PRKCDBP, Uncharacterized protein in Gallus gallus

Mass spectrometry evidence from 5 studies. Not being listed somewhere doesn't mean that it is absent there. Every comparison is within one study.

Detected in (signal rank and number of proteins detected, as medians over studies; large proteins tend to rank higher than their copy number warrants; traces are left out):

embryonic fibroblasts; no. 260 of 2300 (1 study)
bursa of Fabricius (Gallus gallus with Reticuloendotheliosis virus); no. 1700 of 5600 (1 study)
liver; no. 3500 of 5300 (1 study)
chondrogenic micromass culture; no. 3900 of 5900 (1 study)

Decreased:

chondrogenic micromass cultures from chicken embryonic limb bud chondroprogenitor cells | day 15 vs day 1 of chondrogenic culture | quantified only in Day 1 (n=3)

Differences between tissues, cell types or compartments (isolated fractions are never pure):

Gallus gallus embryo cells | migrasomes (collagen) vs cell body | 2.1× higher (n=3)